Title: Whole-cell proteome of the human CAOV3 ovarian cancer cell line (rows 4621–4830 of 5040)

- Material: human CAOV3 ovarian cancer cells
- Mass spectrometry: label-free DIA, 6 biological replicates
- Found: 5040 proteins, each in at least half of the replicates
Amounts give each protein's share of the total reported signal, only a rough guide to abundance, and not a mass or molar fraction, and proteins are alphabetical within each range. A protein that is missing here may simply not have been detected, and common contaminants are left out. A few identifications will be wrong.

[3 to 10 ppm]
- AGAP3
- AKT1S1
- ALG9
- ANAPC10
- APOBEC3F
- ARHGEF12
- ARID1B
- ASF1A
- ATP11A
- ATP13A3
- B3GALT6
- BORCS7
- BRCC3
- C2CD5
- C8orf33
- CACNA2D1
- CAMSAP2
- CARNMT1
- CCDC102A
- CCZ1B/CCZ1
- CD99L2
- CDC42EP3
- CDCA8
- CDK13
- CEP44
- CES2
- CFAP298
- CGREF1
- CKAP2
- CLIC3
- CNOT11
- COG1
- COL6A1
- COMMD7
- CPNE2
- CRIM1
- CRTC1
- CUX1
- DAXX
- DCAF8
- DENND10
- DENND4C
- DHRS11
- DNAJB14
- DNAJB2
- DOP1B
- DUS1L
- ECD
- EHBP1L1
- EHD3
- EHMT2
- ELL
- ELMO2
- ELOA
- ENDOG
- EPB41
- EPN2
- EXOSC5
- FABP3
- FBXO30
- FRA10AC1
- GCC2
- GEMIN4
- GID8
- GINS3
- GIT2
- GK2
- GLUD2
- GMDS
- GNPAT
- GPR39
- GRAMD1A
- GRPEL2
- GTF2H2/GTF2H2C
- GTSE1
- HAUS4
- HAUS5
- HSDL1
- IGFBP7
- IMUP
- IRF2BP1
- KATNAL1
- KCNAB2
- KIF3B
- KIFAP3
- KIN
- KLHDC4
- KMT2A
- LMBR1
- LRRC8C
- LSM1
- LTN1
- MALSU1
- MAP2K3
- MAP4K3
- MAP4K5
- MED21
- MED29
- MEIS1
- METTL13
- METTL16
- METTL2B/METTL2A
- MFSD6
- MICU2
- MIDEAS
- MKLN1
- MOXD1
- MRGBP
- MRPS18C
- MRPS31
- MTG2
- MTHFR
- MXRA7
- MYO5B
- NABP2
- NADK
- NEDD1
- NEDD4L
- NES
- NFKBIB
- NKTR
- NOM1
- NOP10
- NSMCE3
- NUDT4
- PANK2
- PARP10
- PCIF1
- PDE4DIP
- PHACTR4
- PHF3
- PLCB4
- PLTP
- POLE
- POLR2I
- POLR3C
- POMP
- PPP1R8
- PPP3R1
- PRKAG2
- PRODH
- PSEN1
- PSME3IP1
- PTPMT1
- PTTG1/PTTG2
- RAB11FIP5
- RABEPK
- RANBP10
- RAPGEF6
- RASAL1
- RBCK1
- RBM5
- RBMXL1
- RICTOR
- RMND1
- RNF14
- RNF170
- RNF220
- RPS6KB2
- RPUSD2
- RRM2B
- SARM1
- SCD5
- SCO2
- SDE2
- SDF2
- SESN2
- SEZ6L2
- SFXN2
- SHPK
- SLC67A1
- SMPDL3B
- SMYD3
- SNIP1
- SOAT1
- SPICE1
- SRFBP1
- TBC1D24
- TEX2
- THNSL1
- TIAM1
- TJP3
- TLE3
- TMEM259
- TNRC6B
- TOMM20
- TRAF2
- TSC22D2
- TSSC4
- UTP11
- UTP25
- UVRAG
- VIPAS39
- VPS13A
- VPS26C
- VPS36
- VPS37B
- VRK2
- WDR41
- XPO6
- YBX2
- YJU2
- ZC3H7B
- ZC3H8
- ZFC3H1
- ZMYM2
- ZNF318
- ZNF687
- ZNF706
- ZZEF1